## BCAP29 (B cell receptor associated protein 29) in Sus scrofa

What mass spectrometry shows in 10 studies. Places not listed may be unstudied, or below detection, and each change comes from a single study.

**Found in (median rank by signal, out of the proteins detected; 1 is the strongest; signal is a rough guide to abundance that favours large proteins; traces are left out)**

  stomach fundus: rank 910 of 2400 (1 study)
  duodenum: rank 1300 of 3500 (1 study)
  stomach pylorus: rank 1300 of 3000 (1 study)
  distal colon: rank 1400 of 3200 (1 study)
  ileum: rank 1500 of 3300 (1 study)
  jejunum: rank 1600 of 3500 (1 study)
  sperm: rank 1100 of 1700 (1 study)
  proximal colon: rank 1600 of 3500 (1 study)
  left ventricle: rank 2100 of 5000 (1 study)
  right ventricle: rank 2200 of 5000 (1 study)
  cecum: rank 2000 of 3500 (1 study)
  left atrium: rank 2500 of 5200 (1 study)
  heart left ventricle: rank 2200 of 3500 (1 study)
  right atrium: rank 2700 of 5200 (1 study)
  pancreas: rank 3100 of 6500 (2 studies, 3000 to 3200)
  longissimus dorsi muscle: rank 2800 of 5100 (1 study)
  endometrium: rank 3100 of 5100 (1 study)
  anterior pituitary cells: rank 3500 of 6400 (1 study)
  pancreatic ductal organoids: rank 5000 of 8300 (1 study)

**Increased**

  longissimus dorsi muscle of large-body Lijiang pigs; 6 months vs 0 months old, large-body Lijiang pigs: 2.1× (n=3)
  longissimus dorsi muscle of small-body Lijiang pigs; 6 months vs 0 months old, small-body Lijiang pigs: 2.1× (n=3)